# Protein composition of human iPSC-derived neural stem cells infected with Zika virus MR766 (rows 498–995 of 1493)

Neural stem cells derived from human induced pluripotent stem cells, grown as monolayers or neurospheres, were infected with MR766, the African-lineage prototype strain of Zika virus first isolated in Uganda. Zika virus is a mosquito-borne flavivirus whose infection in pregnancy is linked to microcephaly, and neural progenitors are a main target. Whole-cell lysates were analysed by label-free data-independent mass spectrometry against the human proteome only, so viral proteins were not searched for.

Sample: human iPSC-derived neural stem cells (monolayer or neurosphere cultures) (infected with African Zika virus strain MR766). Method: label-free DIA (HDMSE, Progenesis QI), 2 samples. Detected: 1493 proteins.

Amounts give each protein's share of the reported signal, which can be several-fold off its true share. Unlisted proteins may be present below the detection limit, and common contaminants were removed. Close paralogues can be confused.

symbol	protein_name	amount (%)
GOT2	Aspartate aminotransferase, mitochondrial	0.044
PGLS	6-phosphogluconolactonase	0.044
TMPO	Lamina-associated polypeptide 2, isoform alpha	0.044
NOSIP	Nitric oxide synthase-interacting protein	0.044
MT-CO2	Cytochrome c oxidase subunit 2	0.044
NDUFAB1	Acyl carrier protein, mitochondrial	0.044
PHF19	PHD finger protein 19	0.043
PSMA4	Proteasome subunit alpha type-4	0.043
PARG	Poly(ADP-ribose) glycohydrolase	0.043
TRA2B	Transformer-2 protein homolog beta	0.043
EIF3K	Eukaryotic translation initiation factor 3 subunit K	0.043
CKAP4	Cytoskeleton-associated protein 4	0.043
SF1	Splicing factor 1	0.043
RGS5	Regulator of G-protein signaling 5	0.043
RAB39A	Ras-related protein Rab-39A	0.043
PSMD12	26S proteasome non-ATPase regulatory subunit 12	0.043
PRMT1	Protein arginine N-methyltransferase 1	0.043
CCT5	T-complex protein 1 subunit epsilon	0.043
CTTNBP2NL	CTTNBP2 N-terminal-like protein	0.042
NIPSNAP1	Protein NipSnap homolog 1	0.042
GARS1	Glycine--tRNA ligase	0.042
EZR	Ezrin	0.042
ADK	Adenosine kinase	0.042
COX5A	Cytochrome c oxidase subunit 5A, mitochondrial	0.042
CLIC4	Chloride intracellular channel protein 4	0.042
MYH11	Myosin-11	0.042
LRRC47	Leucine-rich repeat-containing protein 47	0.042
RPS11	Small ribosomal subunit protein uS17	0.042
CTNNB1	Catenin beta-1	0.042
SQOR	Sulfide:quinone oxidoreductase, mitochondrial	0.042
APEX1	DNA repair nuclease/redox regulator APEX1	0.041
DYNLL1	Dynein light chain 1, cytoplasmic	0.041
STOML2	Stomatin-like protein 2, mitochondrial	0.041
CTBP2	C-terminal-binding protein 2	0.041
MCM6	DNA replication licensing factor MCM6	0.041
EIF4G1	Eukaryotic translation initiation factor 4 gamma 1	0.041
EFTUD2	116 kDa U5 small nuclear ribonucleoprotein component	0.041
ERP29	Endoplasmic reticulum resident protein 29	0.041
CDK16	Cyclin-dependent kinase 16	0.041
HADHB	Trifunctional enzyme subunit beta, mitochondrial	0.041
DDX3X	ATP-dependent RNA helicase DDX3X	0.04
RAB43	Ras-related protein Rab-43	0.04
PRKCG	Protein kinase C gamma type	0.04
HSD17B10	3-hydroxyacyl-CoA dehydrogenase type-2	0.04
CASKIN2	Caskin-2	0.04
HNRNPUL2	Heterogeneous nuclear ribonucleoprotein U-like protein 2	0.04
MLYCD	Malonyl-CoA decarboxylase, mitochondrial	0.04
RAC1/RAC3/RHOQ/…	Ras-related C3 botulinum toxin substrate 1	0.04
YWHAG	14-3-3 protein gamma	0.04
SEC24C	Protein transport protein Sec24C	0.039
RBBP4	Histone-binding protein RBBP4	0.039
COPB1	Coatomer subunit beta	0.039
CUTA	Protein CutA	0.039
EWSR1	RNA-binding protein EWS	0.039
GAPDHS	Glyceraldehyde-3-phosphate dehydrogenase, testis-specific	0.039
C1QBP	Complement component 1 Q subcomponent-binding protein, mitochondrial	0.039
HADHA	Trifunctional enzyme subunit alpha, mitochondrial	0.038
NME1	Nucleoside diphosphate kinase A	0.038
RPL27	Large ribosomal subunit protein eL27	0.038
CLIC1/CLIC2	Chloride intracellular channel protein 1	0.038
VWA8	von Willebrand factor A domain-containing protein 8	0.038
TUBB8	Tubulin beta-8 chain	0.038
POR	NADPH--cytochrome P450 reductase	0.038
PRDX4	Peroxiredoxin-4	0.038
RPS25	Small ribosomal subunit protein eS25	0.038
SEPTIN7	Septin-7	0.037
TOMM70	Mitochondrial import receptor subunit TOM70	0.037
NPEPPS	Puromycin-sensitive aminopeptidase	0.037
HSPH1	Heat shock protein 105 kDa	0.037
WDR77	Methylosome protein WDR77	0.037
G3BP1	Ras GTPase-activating protein-binding protein 1	0.037
RPS14	Small ribosomal subunit protein uS11	0.037
SF3A3	Splicing factor 3A subunit 3	0.037
CBX1	Chromobox protein homolog 1	0.037
HSP90AB2P	Putative heat shock protein HSP 90-beta 2	0.037
RRM1	Ribonucleoside-diphosphate reductase large subunit	0.037
RPS27/RPS27L	Small ribosomal subunit protein eS27	0.037
CS	Citrate synthase, mitochondrial	0.037
SMC3	Structural maintenance of chromosomes protein 3	0.036
CACNA2D3	Voltage-dependent calcium channel subunit alpha-2/delta-3	0.036
SH3BGRL	Adapter SH3BGRL	0.036
ABCB8	Mitochondrial potassium channel ATP-binding subunit	0.036
SARS1	Serine--tRNA ligase, cytoplasmic	0.036
SERBP1	SERPINE1 mRNA-binding protein 1	0.036
DEK	Protein DEK	0.035
TXNDC5	Thioredoxin domain-containing protein 5	0.035
ATP5MF	ATP synthase F(0) complex subunit f, mitochondrial	0.035
ATAD2	ATPase family AAA domain-containing protein 2	0.035
HMGCS1	Hydroxymethylglutaryl-CoA synthase, cytoplasmic	0.035
ACSL3/ACSL4	Fatty acid CoA ligase Acsl3	0.035
WDR1	WD repeat-containing protein 1	0.035
RTN4	Reticulon-4	0.035
EIF4H	Eukaryotic translation initiation factor 4H	0.035
JPT1	Jupiter microtubule associated homolog 1	0.035
FERMT2	Fermitin family homolog 2	0.035
UGT1A6	UDP-glucuronosyltransferase 1A6	0.035
UQCRC2	Cytochrome b-c1 complex subunit 2, mitochondrial	0.034
SLC25A31	ADP/ATP translocase 4	0.034
CPT2	Carnitine O-palmitoyltransferase 2, mitochondrial	0.034
RPS24	Small ribosomal subunit protein eS24	0.034
RAB2B	Ras-related protein Rab-2B	0.034
IPO9	Importin-9	0.034
TG	Thyroglobulin	0.034
AOC2	Amine oxidase [copper-containing] 2	0.034
PLXNA3	Plexin-A3	0.033
NUDT21	Cleavage and polyadenylation specificity factor subunit 5	0.033
CDC42	Cell division control protein 42 homolog	0.033
ALDH18A1	Delta-1-pyrroline-5-carboxylate synthase	0.033
GLOD4	Glyoxalase domain-containing protein 4	0.033
PSMD4	26S proteasome non-ATPase regulatory subunit 4	0.033
ASNS	Asparagine synthetase [glutamine-hydrolyzing]	0.033
TRMT10C	tRNA methyltransferase 10 homolog C	0.033
ACTR1A	Alpha-centractin	0.033
COX6B1	Cytochrome c oxidase subunit 6B1	0.032
ACTR3/ACTR3C	Actin-related protein 3	0.032
ATXN10	Ataxin-10	0.032
PSMC6	26S proteasome regulatory subunit 10B	0.032
LRPPRC	Leucine-rich PPR motif-containing protein, mitochondrial	0.032
RPL36A/RPL36AL	Large ribosomal subunit protein eL42	0.032
UBA2	SUMO-activating enzyme subunit 2	0.032
QPRT	Nicotinate-nucleotide pyrophosphorylase [carboxylating]	0.032
FDFT1	Squalene synthase	0.032
PSMB5	Proteasome subunit beta type-5	0.031
MCM7	DNA replication licensing factor MCM7	0.031
TNPO1	Transportin-1	0.031
RPL15	Large ribosomal subunit protein eL15	0.031
PSMB1	Proteasome subunit beta type-1	0.031
KIF5B	Kinesin-1 heavy chain	0.031
U2AF2	Splicing factor U2AF 65 kDa subunit	0.031
CCDC28A	Coiled-coil domain-containing protein 28A	0.031
DTD1	D-aminoacyl-tRNA deacylase 1	0.031
DDX21	Nucleolar RNA helicase 2	0.031
BSG	Basigin	0.031
DYNC1LI2	Cytoplasmic dynein 1 light intermediate chain 2	0.031
ATP5PD	ATP synthase peripheral stalk subunit d, mitochondrial	0.031
PSPC1	Paraspeckle component 1	0.031
CYB5R3	NADH-cytochrome b5 reductase 3	0.03
FEN1	Flap endonuclease 1	0.03
QDPR	Dihydropteridine reductase	0.03
CTSD	Cathepsin D	0.03
CLTCL1	Clathrin heavy chain 2	0.03
MEN1	Menin	0.03
CALU	Calumenin	0.03
IGF2BP3	Insulin-like growth factor 2 mRNA-binding protein 3	0.03
DNAJA2/PSG6	DnaJ homolog subfamily A member 2	0.03
NME9	Thioredoxin domain-containing protein 6	0.029
QARS1	Glutamine--tRNA ligase	0.029
RCC1	Regulator of chromosome condensation	0.029
GSK3B	Glycogen synthase kinase-3 beta	0.029
DDX18	ATP-dependent RNA helicase DDX18	0.029
GART	Trifunctional purine biosynthetic protein adenosine-3	0.029
EIF4E	Eukaryotic translation initiation factor 4E	0.029
PFKM	ATP-dependent 6-phosphofructokinase, muscle type	0.029
TANC2	Protein TANC2	0.029
PRPF19	Pre-mRNA-processing factor 19	0.029
HMCN2	Hemicentin-2	0.028
STAT1	Signal transducer and activator of transcription 1-alpha/beta	0.028
UGDH	UDP-glucose 6-dehydrogenase	0.028
RASSF8	Ras association domain-containing protein 8	0.028
TNXB	Tenascin-X	0.028
PFAS	Phosphoribosylformylglycinamidine synthase	0.028
PSMC1	26S proteasome regulatory subunit 4	0.028
PPP1CC	Serine/threonine-protein phosphatase PP1-gamma catalytic subunit	0.028
MCM3	DNA replication licensing factor MCM3	0.028
PPP2CA/PPP2CB	Serine/threonine-protein phosphatase 2A catalytic subunit alpha isoform	0.028
DNAJC8	DnaJ homolog subfamily C member 8	0.028
XPO1	Exportin-1	0.028
BUB3	Mitotic checkpoint protein BUB3	0.028
DDAH2	Putative hydrolase DDAH2	0.028
LMAN2	Vesicular integral-membrane protein VIP36	0.028
RAB5B	Ras-related protein Rab-5B	0.028
ARCN1	Coatomer subunit delta	0.027
AHCYL2	Adenosylhomocysteinase 3	0.027
LAMP2	Lysosome-associated membrane glycoprotein 2	0.027
RPL10A	Large ribosomal subunit protein uL1	0.027
ANKRD36BP1	Putative ankyrin repeat domain-containing protein 26-like 1	0.027
RPS26/RPS26P11	Small ribosomal subunit protein eS26	0.027
FH	Fumarate hydratase, mitochondrial	0.027
MAT2A	S-adenosylmethionine synthase isoform type-2	0.027
PSMD1	26S proteasome non-ATPase regulatory subunit 1	0.027
TMX1	Thioredoxin-related transmembrane protein 1	0.027
SRSF4	Serine/arginine-rich splicing factor 4	0.027
SMARCC2/SMARCC1	SWI/SNF complex subunit SMARCC2	0.027
RAB1A	Ras-related protein Rab-1A	0.027
RPA3	Replication protein A 14 kDa subunit	0.026
DSTN	Destrin	0.026
CBS	Cystathionine beta-synthase	0.026
LBR	Delta(14)-sterol reductase LBR	0.026
CRKL	Crk-like protein	0.026
RAB8A/RAB3B	Ras-related protein Rab-8A	0.026
MSI1	RNA-binding protein Musashi homolog 1	0.026
SF3A1	Splicing factor 3A subunit 1	0.026
RNH1	Ribonuclease inhibitor	0.026
SNRNP70	U1 small nuclear ribonucleoprotein 70 kDa	0.026
SATB2	DNA-binding protein SATB2	0.026
HOXD10	Homeobox protein Hox-D10	0.026
GNAI2	Guanine nucleotide-binding protein G(i) subunit alpha-2	0.026
HMGN2	Non-histone chromosomal protein HMG-17	0.026
ATP2A2	Sarcoplasmic/endoplasmic reticulum calcium ATPase 2	0.026
PABPN1/PABPN1L	Polyadenylate-binding protein 2	0.025
FANCA	Fanconi anemia group A protein	0.025
BLMH	Bleomycin hydrolase	0.025
FAM98B	Protein FAM98B	0.025
TMEM131L	Transmembrane protein 131-like	0.025
PSMC3	26S proteasome regulatory subunit 6A	0.025
IPO4	Importin-4	0.025
NUMA1	Nuclear mitotic apparatus protein 1	0.025
ACO2	Aconitate hydratase, mitochondrial	0.025
PPP2R2A	Serine/threonine-protein phosphatase 2A 55 kDa regulatory subunit B alpha isoform	0.025
TMCO1	Calcium load-activated calcium channel	0.025
ATP6V1G1	V-type proton ATPase subunit G 1	0.025
EIF3B	Eukaryotic translation initiation factor 3 subunit B	0.025
HNRNPAB	Heterogeneous nuclear ribonucleoprotein A/B	0.024
AIFM1	Apoptosis-inducing factor 1, mitochondrial	0.024
TAGLN	Transgelin	0.024
SSRP1	FACT complex subunit SSRP1	0.024
PPP4C	Serine/threonine-protein phosphatase 4 catalytic subunit	0.024
GSN	Gelsolin	0.024
CAND1	Cullin-associated NEDD8-dissociated protein 1	0.024
PSMA8	Proteasome subunit alpha-type 8	0.024
UBE2M	NEDD8-conjugating enzyme Ubc12	0.023
VAT1	Synaptic vesicle membrane protein VAT-1 homolog	0.023
PAK2/PAK1	Serine/threonine-protein kinase PAK 2	0.023
PHF10	PHD finger protein 10	0.023
EIF4A2	Eukaryotic initiation factor 4A-II	0.023
GNPDA1/GNPDA2	Glucosamine-6-phosphate deaminase 1	0.023
ARPC2	Actin-related protein 2/3 complex subunit 2	0.023
RAB7A	Ras-related protein Rab-7a	0.023
PPM1F	Protein phosphatase 1F	0.023
ATP1A1	Sodium/potassium-transporting ATPase subunit alpha-1	0.023
RFC5	Replication factor C subunit 5	0.023
ATP5MK	ATP synthase F(0) complex subunit k, mitochondrial	0.023
TPM1	Tropomyosin alpha-1 chain	0.023
HADH	Hydroxyacyl-coenzyme A dehydrogenase, mitochondrial	0.023
BZW1	eIF5-mimic protein 2	0.023
RO60	RNA-binding protein RO60	0.023
MTPN	Myotrophin	0.023
RCC2	Protein RCC2	0.023
CALD1	Caldesmon	0.023
KPNA2	Importin subunit alpha-1	0.022
CHMP7	Charged multivesicular body protein 7	0.022
ATP2A1	Sarcoplasmic/endoplasmic reticulum calcium ATPase 1	0.022
TRIM10	Tripartite motif-containing protein 10	0.022
CUL3	Cullin-3	0.022
CTSB	Cathepsin B	0.022
COPB2	Coatomer subunit beta'	0.022
HNRNPDL	Heterogeneous nuclear ribonucleoprotein D-like	0.022
GCSH	Glycine cleavage system H protein, mitochondrial	0.022
LAP3	Cytosol aminopeptidase	0.022
AHSA1	Activator of 90 kDa heat shock protein ATPase homolog 1	0.021
DLST	Dihydrolipoyllysine-residue succinyltransferase component of 2-oxoglutarate dehydrogenase complex, mitochondrial	0.021
HSPA6/HSPA7	Heat shock 70 kDa protein 6	0.021
GPHN	Gephyrin	0.021
ENO2	Gamma-enolase	0.021
DUT	Deoxyuridine 5'-triphosphate nucleotidohydrolase, mitochondrial	0.021
PLIN2	Perilipin-2	0.021
DARS1	Aspartate--tRNA ligase, cytoplasmic	0.021
TBCB	Tubulin-folding cofactor B	0.021
HNRNPH2	Heterogeneous nuclear ribonucleoprotein H2	0.021
SP100	Nuclear autoantigen Sp-100	0.021
YBX3	Y-box-binding protein 3	0.021
CRABP2	Cellular retinoic acid-binding protein 2	0.021
SF3B3	Splicing factor 3B subunit 3	0.021
HINT1	Adenosine 5'-monophosphoramidase HINT1	0.021
PLXNA1	Plexin-A1	0.021
PGAM2	Phosphoglycerate mutase 2	0.02
UQCRC1	Cytochrome b-c1 complex subunit 1, mitochondrial	0.02
PLXNA4	Plexin-A4	0.02
NUTF2	Nuclear transport factor 2	0.02
SLC25A53	Solute carrier family 25 member 53	0.02
PRPH	Peripherin	0.02
NME2P1	Putative nucleoside diphosphate kinase	0.02
CROCC	Rootletin	0.02
RPA1	Replication protein A 70 kDa DNA-binding subunit	0.02
NUP155	Nuclear pore complex protein Nup155	0.02
RPL19	Large ribosomal subunit protein eL19	0.02
CAPZA2	F-actin-capping protein subunit alpha-2	0.02
PDCD6IP	Programmed cell death 6-interacting protein	0.02
TUBA3D/TUBA3C/TUBA3E	Tubulin alpha-3D chain	0.019
NAA15	N-alpha-acetyltransferase 15, NatA auxiliary subunit	0.019
SND1	Staphylococcal nuclease domain-containing protein 1	0.019
CNPY2	Protein canopy homolog 2	0.019
PSMD14	26S proteasome non-ATPase regulatory subunit 14	0.019
H1-10	Histone H1.10	0.019
BCAT1	Branched-chain-amino-acid aminotransferase, cytosolic	0.019
RPGRIP1L	Protein fantom	0.019
SLC2A1	Solute carrier family 2, facilitated glucose transporter member 1	0.019
EIF3A	Eukaryotic translation initiation factor 3 subunit A	0.019
DDB1	DNA damage-binding protein 1	0.019
STRAP	Serine-threonine kinase receptor-associated protein	0.019
ALDH2	Aldehyde dehydrogenase, mitochondrial	0.019
VDAC3	Non-selective voltage-gated ion channel VDAC3	0.019
LTA4H	Leukotriene A-4 hydrolase	0.019
NUDT5	ADP-sugar pyrophosphatase	0.018
ANP32B	Acidic leucine-rich nuclear phosphoprotein 32 family member B	0.018
RALYL	RNA-binding Raly-like protein	0.018
DLD	Dihydrolipoyl dehydrogenase, mitochondrial	0.018
GBP5	Guanylate-binding protein 5	0.018
CCDC144CP	Putative coiled-coil domain-containing protein 144C	0.018
GNA12	Guanine nucleotide-binding protein subunit alpha-12	0.018
ASAP1	Arf-GAP with SH3 domain, ANK repeat and PH domain-containing protein 1	0.018
SNRPN/SNRPB	Small nuclear ribonucleoprotein-associated protein N	0.018
RPL32	Large ribosomal subunit protein eL32	0.018
PPP1CA	Serine/threonine-protein phosphatase PP1-alpha catalytic subunit	0.018
ULK4	Serine/threonine-protein kinase ULK4	0.018
DHCR24	Delta(24)-sterol reductase	0.018
PYM1	Partner of Y14 and mago	0.018
PSMD7	26S proteasome non-ATPase regulatory subunit 7	0.018
PSMC4	26S proteasome regulatory subunit 6B	0.018
KATNAL2	Katanin p60 ATPase-containing subunit A-like 2	0.017
DYNLL2	Dynein light chain 2, cytoplasmic	0.017
ACTN1/MYCLP1	Alpha-actinin-1	0.017
PEA15	Astrocytic phosphoprotein PEA-15	0.017
PTMS	Parathymosin	0.017
NR2F2	COUP transcription factor 2	0.017
ISG15	Ubiquitin-like protein ISG15	0.017
EIF5A2	Eukaryotic translation initiation factor 5A-2	0.017
DHX57	Putative ATP-dependent RNA helicase DHX57	0.017
RAB6B	Ras-related protein Rab-6B	0.017
RAB30	Ras-related protein Rab-30	0.017
SAFB	Scaffold attachment factor B1	0.017
ANP32CP	Putative uncharacterized protein ANP32CP	0.017
TXNL1	Thioredoxin-like protein 1	0.017
RPS28	Small ribosomal subunit protein eS28	0.017
ESYT1	Extended synaptotagmin-1	0.017
EIF6	Eukaryotic translation initiation factor 6	0.017
MCM5	DNA replication licensing factor MCM5	0.017
RPL10	Large ribosomal subunit protein uL16	0.017
TUBA4A	Tubulin alpha-4A chain	0.017
TAGLN3	Transgelin-3	0.017
NLRP9	NACHT, LRR and PYD domains-containing protein 9	0.017
PSMC5	26S proteasome regulatory subunit 8	0.017
BCL9L	B-cell CLL/lymphoma 9-like protein	0.017
BTF3L4	Transcription factor BTF3 homolog 4	0.017
CTNNA2	Catenin alpha-2	0.017
CHIC2	Cysteine-rich hydrophobic domain-containing protein 2	0.017
TADA2B	Transcriptional adapter 2-beta	0.016
TMED10	Transmembrane emp24 domain-containing protein 10	0.016
PAFAH1B2	Platelet-activating factor acetylhydrolase IB subunit alpha2	0.016
RHOG	Rho-related GTP-binding protein RhoG	0.016
MESD	LRP chaperone MESD	0.016
ARPC3	Actin-related protein 2/3 complex subunit 3	0.016
SEPHS1	Selenide, water dikinase 1	0.016
IDI1	Isopentenyl-diphosphate Delta-isomerase 1	0.016
HMGA2	High mobility group protein HMGI-C	0.016
PDCD6	Programmed cell death protein 6	0.016
NCAPH	Condensin complex subunit 2	0.016
CTNNA1	Catenin alpha-1	0.016
RAB5C/RAB5A	Ras-related protein Rab-5C	0.016
NARS1	Asparagine--tRNA ligase, cytoplasmic	0.016
SARS2	Serine--tRNA ligase, mitochondrial	0.016
PRXL2A	Peroxiredoxin-like 2A	0.016
ACTR1B	Beta-centractin	0.016
ESD	S-formylglutathione hydrolase	0.016
SFXN1/SFXN3	Sideroflexin-1	0.016
SUGT1	Protein SGT1 homolog	0.016
PRMT5	Protein arginine N-methyltransferase 5	0.016
YWHAH	14-3-3 protein eta	0.016
EIF2S3B	Eukaryotic translation initiation factor 2 subunit 3B	0.016
PHF6	PHD finger protein 6	0.016
PSMD9	26S proteasome non-ATPase regulatory subunit 9	0.016
COX5B	Cytochrome c oxidase subunit 5B, mitochondrial	0.016
COPG2	Coatomer subunit gamma-2	0.015
AIMP1	Aminoacyl tRNA synthase complex-interacting multifunctional protein 1	0.015
LMNB2	Lamin-B2	0.015
FGR	Tyrosine-protein kinase Fgr	0.015
PMFBP1	Polyamine-modulated factor 1-binding protein 1	0.015
EPRS1	Bifunctional glutamate/proline--tRNA ligase	0.015
PSMA1	Proteasome subunit alpha type-1	0.015
CDK12	Cyclin-dependent kinase 12	0.015
RIMS3	Regulating synaptic membrane exocytosis protein 3	0.015
UNC119B	Protein unc-119 homolog B	0.015
GAP43	Neuromodulin	0.015
LRRC59	Leucine-rich repeat-containing protein 59	0.015
IPO7	Importin-7	0.015
BANF1	Barrier-to-autointegration factor	0.015
NUDCD2	NudC domain-containing protein 2	0.015
MTRR	Methionine synthase reductase	0.015
SMS	Spermine synthase	0.015
UBE2L5	Ubiquitin-conjugating enzyme E2 L5	0.015
ALDOC	Fructose-bisphosphate aldolase C	0.015
CDK3/YES1/CDK4/…	Cyclin-dependent kinase 3	0.015
JPT2	Jupiter microtubule associated homolog 2	0.015
PAFAH1B1	Platelet-activating factor acetylhydrolase IB subunit beta	0.015
NEFH	Neurofilament heavy polypeptide	0.015
SCP2	Sterol carrier protein 2	0.015
LSM2	U6 snRNA-associated Sm-like protein LSm2	0.015
GRSF1	G-rich sequence factor 1	0.015
NDUFV2	NADH dehydrogenase [ubiquinone] flavoprotein 2, mitochondrial	0.015
SH3BGRL3	SH3 domain-binding glutamic acid-rich-like protein 3	0.014
PRKAR1A	cAMP-dependent protein kinase type I-alpha regulatory subunit	0.014
NOP58	Nucleolar protein 58	0.014
DDX6	Probable ATP-dependent RNA helicase DDX6	0.014
QKI	KH domain-containing RNA-binding protein QKI	0.014
BAX	Apoptosis regulator BAX	0.014
EIF4B	Eukaryotic translation initiation factor 4B	0.014
ACIN1	Apoptotic chromatin condensation inducer in the nucleus	0.014
FLNB	Filamin-B	0.014
UBQLN4	Ubiquilin-4	0.014
AIMP2	Aminoacyl tRNA synthase complex-interacting multifunctional protein 2	0.014
SRM	Spermidine synthase	0.014
GTF2I	General transcription factor II-I	0.014
TOMM22	Mitochondrial import receptor subunit TOM22 homolog	0.014
NOP56	Nucleolar protein 56	0.014
MAT2B	Methionine adenosyltransferase 2 subunit beta	0.014
PPP2R1B	Serine/threonine-protein phosphatase 2A 65 kDa regulatory subunit A beta isoform	0.014
PSMB4	Proteasome subunit beta type-4	0.014
ARPC4	Actin-related protein 2/3 complex subunit 4	0.013
JUP	Junction plakoglobin	0.013
DNAH14	Dynein axonemal heavy chain 14	0.013
PABPC1	Polyadenylate-binding protein 1	0.013
PLXNA2	Plexin-A2	0.013
RPRD1B	Regulation of nuclear pre-mRNA domain-containing protein 1B	0.013
EIF5	Eukaryotic translation initiation factor 5	0.013
RAB14	Ras-related protein Rab-14	0.013
PDCD5	Programmed cell death protein 5	0.013
UGGT1	UDP-glucose:glycoprotein glucosyltransferase 1	0.013
RAB10	Ras-related protein Rab-10	0.013
GNS	N-acetylglucosamine-6-sulfatase	0.013
CACYBP	Calcyclin-binding protein	0.013
AGBL4	Cytosolic carboxypeptidase 6	0.013
RAD1	Cell cycle checkpoint protein RAD1	0.013
KRT20	Keratin, type I cytoskeletal 20	0.013
CDC37	Hsp90 co-chaperone Cdc37	0.013
LIG1	DNA ligase 1	0.013
KIF3C	Kinesin-like protein KIF3C	0.013
MYG1	MYG1 exonuclease	0.013
CENPE	Centromere-associated protein E	0.013
COPS4	COP9 signalosome complex subunit 4	0.013
AP1G1	AP-1 complex subunit gamma-1	0.013
NR2C1	Nuclear receptor subfamily 2 group C member 1	0.013
CKM	Creatine kinase M-type	0.013
AFG2A	ATPase family gene 2 protein homolog A	0.013
FKBP1A	Peptidyl-prolyl cis-trans isomerase FKBP1A	0.013
GSPT1/GSPT2	Eukaryotic peptide chain release factor GTP-binding subunit ERF3A	0.013
SRP68	Signal recognition particle subunit SRP68	0.012
AKR1A1	Aldo-keto reductase family 1 member A1	0.012
PSMD6	26S proteasome non-ATPase regulatory subunit 6	0.012
CDK13	Cyclin-dependent kinase 13	0.012
SORD	Sorbitol dehydrogenase	0.012
ISYNA1	Inositol-3-phosphate synthase 1	0.012
ETF1	Eukaryotic peptide chain release factor subunit 1	0.012
GLRX3	Glutaredoxin-3	0.012
SSBP1	Single-stranded DNA-binding protein, mitochondrial	0.012
TUBB4B	Tubulin beta-4B chain	0.012
MRPL1	Large ribosomal subunit protein uL1m	0.012
TUBB6	Tubulin beta-6 chain	0.012
NUDC	Nuclear migration protein nudC	0.012
APRT	Adenine phosphoribosyltransferase	0.012
NDUFA10	NADH dehydrogenase [ubiquinone] 1 alpha subcomplex subunit 10, mitochondrial	0.012
CRYZ	Quinone oxidoreductase	0.012
IQGAP1	Ras GTPase-activating-like protein IQGAP1	0.012
RYK	Tyrosine-protein kinase RYK	0.012
RPL3L	Ribosomal protein uL3-like	0.012
RAB1B	Ras-related protein Rab-1B	0.012
CSRP2	Cysteine and glycine-rich protein 2	0.012
SRP72	Signal recognition particle subunit SRP72	0.012
VPS29	Vacuolar protein sorting-associated protein 29	0.012
VPS35	Vacuolar protein sorting-associated protein 35	0.012
HSPB1	Heat shock protein beta-1	0.012
DDX46	Probable ATP-dependent RNA helicase DDX46	0.012
DCTN2	Dynactin subunit 2	0.012
GNAO1	Guanine nucleotide-binding protein G(o) subunit alpha	0.012
GOT1	Aspartate aminotransferase, cytoplasmic	0.011
GPAT3	Glycerol-3-phosphate acyltransferase 3	0.011
TMED2	Transmembrane emp24 domain-containing protein 2	0.011
RPS15	Small ribosomal subunit protein uS19	0.011
MAK	Serine/threonine-protein kinase MAK	0.011
ACTR2	Actin-related protein 2	0.011
ACAT1	Acetyl-CoA acetyltransferase, mitochondrial	0.011
GFAP	Glial fibrillary acidic protein	0.011
MROH9	Maestro heat-like repeat-containing protein family member 9	0.011
INA	Alpha-internexin	0.011
EIF2S3	Eukaryotic translation initiation factor 2 subunit 3	0.011
PITPNB	Phosphatidylinositol transfer protein beta isoform	0.011
MACROH2A2	Core histone macro-H2A.2	0.011
GNAT3	Guanine nucleotide-binding protein G(t) subunit alpha-3	0.011
RBM3	RNA-binding protein 3	0.011
SCRN1	Secernin-1	0.011
MSH6	DNA mismatch repair protein Msh6	0.011
XRN2	5'-3' exoribonuclease 2	0.011
HSP90AA5P	Putative heat shock protein HSP 90-alpha A5	0.011
SRSF8	Serine/arginine-rich splicing factor 8	0.011
AP1B1	AP-1 complex subunit beta-1	0.011
CPNE3	Copine-3	0.011
KAT2B	Histone acetyltransferase KAT2B	0.01
CMPK1	UMP-CMP kinase	0.01
CAD	Multifunctional protein CAD	0.01
CTPS2	CTP synthase 2	0.01
RSL1D1	Ribosomal L1 domain-containing protein 1	0.01
CENPV	Centromere protein V	0.01
RANGAP1	Ran GTPase-activating protein 1	0.01
COPS8	COP9 signalosome complex subunit 8	0.01
HMBS	Porphobilinogen deaminase	0.01
RTRAF	RNA transcription, translation and transport factor protein	0.01
RPL23A	Large ribosomal subunit protein uL23	0.01
FDXR	NADPH:adrenodoxin oxidoreductase, mitochondrial	0.01
RPL13A/RPL13AP3	Large ribosomal subunit protein uL13	0.0099